PA1323 (DUF883 domain-containing protein), Pseudomonas aeruginosa

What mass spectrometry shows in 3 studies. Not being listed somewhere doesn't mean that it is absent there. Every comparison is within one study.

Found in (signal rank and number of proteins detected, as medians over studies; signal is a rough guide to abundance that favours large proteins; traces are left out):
* cultured cells (Pseudomonas aeruginosa with Pseudomonas phage phiKZ) | rank 1200 of 3300 (1 study)

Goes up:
* Pseudomonas aeruginosa clinical isolate LESB58 grown in cation-adjusted Mueller-Hinton broth | carbenicillin (4 h) vs untreated 4 h control | 1.7-fold (n=4)

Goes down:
* Pseudomonas aeruginosa cultured in LB medium to early stationary phase | oxaborole-resistant mutant 11 vs wild type | 1.6-fold (n=4)